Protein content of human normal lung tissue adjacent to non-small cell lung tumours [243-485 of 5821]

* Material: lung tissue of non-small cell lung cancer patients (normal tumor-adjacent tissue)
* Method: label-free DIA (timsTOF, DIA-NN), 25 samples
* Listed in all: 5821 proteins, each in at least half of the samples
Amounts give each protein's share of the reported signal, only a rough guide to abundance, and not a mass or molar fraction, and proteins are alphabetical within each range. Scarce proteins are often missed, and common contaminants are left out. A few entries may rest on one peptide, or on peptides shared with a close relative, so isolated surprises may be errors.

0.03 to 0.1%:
A1BG [P04217]; ACAT1 [P24752]; ACTA1 [P68133]; ACTN1 [P12814]; ACTR2 [P61160]; ACTR3 [P61158]; ADH5 [P11766]; AGR2 [O95994]; AHSG [P02765]; AK2 [P54819]; AK3 [Q9UIJ7]; AKR1B1 [P15121]; ALDH1A2/ALDH2 [O94788]; AMBP [P02760]; ANP32A [P39687]; ANXA11 [P50995]; ANXA13/ANXA11 [P27216]; APOC3 [P02656]; APOE [P02649]; AQP4 [P55087]; ARHGDIA [P52565].
ARL6IP5 [O75915]; ARL8A/ARL8B [Q96BM9]; ARPC2 [O15144]; ARPC4 [P59998]; ATP1A1 [P05023]; ATP5F1C [P36542]; ATP5PO [P48047]; BCAM [P50895]; BCAP31 [P51572]; C4A/C4B [P0C0L4]; C4BPA [P04003]; C9 [P02748]; CA3 [P07451]; CA4 [P22748]; CALD1 [Q05682]; CANX [P27824]; CAPN1 [P07384]; CAPN2 [P17655]; CAPNS1 [P04632]; CAPZB [P47756]; CAV2 [P51636].
CBR1 [P16152]; CCT8 [P50990]; CD36 [P16671]; CD47 [Q08722]; CD9 [P21926]; CDC42 [P60953]; CFB [P00751]; CKB [P12277]; CLIC4 [Q9Y696]; CLTA [P09496]; CLTC [Q00610]; CLTCL1/CLTC [P53675]; CNDP2 [Q96KP4]; CNN1 [P51911]; CNN2 [Q99439]; COL14A1 [Q05707]; COL18A1 [P39060]; COL6A6 [A6NMZ7]; COPB2 [P35606]; CORO1A [P31146]; COTL1 [Q14019].
COX6C [P09669]; CP [P00450]; CRIP1 [P50238]; CRIP2 [P52943]; CSRP1 [P21291]; CTSB [P07858]; CTSG [P08311]; CTSH [P09668]; CYB5A [P00167]; CYB5R3 [P00387]; CYCS [P99999]; DDOST [P39656]; DDT [P30046]; DES [P17661]; DPYSL3 [Q14195]; DSTN [P60981]; EEF1B2 [P24534]; EEF1D [P29692]; EHD1 [Q9H4M9]; EHD4 [Q9H223]; EIF4A1/EIF4A2 [P60842].
EIF5A [P63241]; EMILIN1 [Q9Y6C2]; F13A1 [P00488]; FABP4 [P15090]; FBLN1 [P23142]; FBLN5 [Q9UBX5]; FBN1 [P35555]; FBP1 [P09467]; FBP2 [O00757]; FTH1 [P02794]; FTL [P02792]; GANAB [Q14697]; GC [P02774]; GDI2 [P50395]; GLO1 [Q04760]; GLOD4 [Q9HC38]; GLUD1/GLUD2 [P00367]; GNA14/GNA11/GNAQ [O95837]; GNAI2 [P04899]; GNB1 [P62873]; GPI [P06744].
HADH [Q16836]; HADHA [P40939]; HADHB [P55084]; HBG1/HBG2 [P69891]; HK1 [P19367]; HLA-B/HLA-C [P01889]; HMGB1/SP100 [P09429]; HNRNPA1 [P09651]; HNRNPA3 [P51991]; HNRNPD [Q14103]; HNRNPK [P61978]; HNRNPM [P52272]; HNRNPR/SYNCRIP [O43390]; HP1BP3 [Q5SSJ5]; HSD17B12 [Q53GQ0]; HSD17B4 [P51659]; HSPG2 [P98160]; IDH1 [O75874]; IGHV4-34 [P06331]; IQGAP1 [P46940]; ITGB1 [P05556].
ITGB6 [P18564]; ITIH2 [P19823]; JCHAIN [P01591]; KCTD12 [Q96CX2]; KNG1 [P01042]; LAMA5 [O15230]; LAMB2 [P55268]; LAMP1 [P11279]; LAP3 [P28838]; LASP1 [Q14847]; LMAN2 [Q12907]; LMNB2 [Q03252]; LPP [Q93052]; LTA4H [P09960]; LTF [P02788]; MAOA [P21397]; MAP4 [P27816]; MDH2 [P40926]; MFAP4 [P55083]; MVP [Q14764]; MYH11 [P35749].
MYL1/MYL3 [P05976]; MYL9 [P24844]; MYO1C [O00159]; NME1/NME2 [P15531]; NPC2 [P61916]; NPM1 [P06748]; NUTF2 [P61970]; ORM2 [P19652]; P0DOX2 (Immunoglobulin alpha-2 heavy chain); P0DOX7 (Immunoglobulin kappa light chain); PCBP1 [Q15365]; PCYOX1 [Q9UHG3]; PDIA6 [Q15084]; PDLIM1 [O00151]; PGAM2/PGAM1 [P15259]; PGD [P52209]; PHB2 [Q99623]; PLG [P00747]; PPA1 [Q15181]; PPP2R1A [P30153]; PRDX3 [P30048].
PSMA7 [O14818]; PSME1 [Q06323]; PTGES3 [Q15185]; RACK1 [P63244]; RAD23B [P54727]; RALA/RALB [P11233]; RNH1 [P13489]; RPL10 [P27635]; RPL11 [P62913]; RPL12 [P30050]; RPL13 [P26373]; RPL13A [P40429]; RPL17 [P18621]; RPL19 [P84098]; RPL26/RPL26L1 [P61254]; RPL27 [P61353]; RPL27A [P46776]; RPL3 [P39023]; RPL34 [P49207]; RPL35A [P18077]; RPL8 [P62917].
RPLP0 [P05388]; RPLP1 [P05386]; RPN1 [P04843]; RPS11 [P62280]; RPS14 [P62263]; RPS15A [P62244]; RPS16 [P62249]; RPS18 [P62269]; RPS20 [P60866]; RPS21 [P63220]; RPS28 [P62857]; RPS3 [P23396]; RPS3A [P61247]; RPS4X [P62701]; RPS6 [P62753]; RPS7 [P62081]; RPS8 [P62241]; RPSA [P08865]; RRAS/RRAS2 [P10301]; RSU1 [Q15404]; RTN4 [Q9NQC3].
SCP2 [P22307]; SEPTIN2 [Q15019]; SERPINB1 [P30740]; SERPINB6 [P35237]; SERPING1 [P05155]; SFTPB [P07988]; SH3BGRL [O75368]; SH3BGRL3 [Q9H299]; SLC44A2 [Q8IWA5]; SOD3 [P08294]; SPTBN2/SPTB/SPTBN1 [O15020]; SQOR [Q9Y6N5]; SRSF2/SRSF8 [Q01130]; SRSF3 [P84103]; SUB1 [P53999]; SUSD2 [Q9UGT4]; SYNGR2 [O43760]; TALDO1 [P37837]; TMEM109 [Q9BVC6]; TNS1 [Q9HBL0]; TPM1 [P09493].
TPP1 [O14773]; TUFM [P49411]; TXN [P10599]; UBA1 [P22314]; UBE2N [P61088]; VDAC1 [P21796]; VDAC2 [P45880]; WDR1 [O75083]; XRCC5 [P13010]; XRCC6 [P12956]; YWHAG [P61981]; YWHAH [Q04917].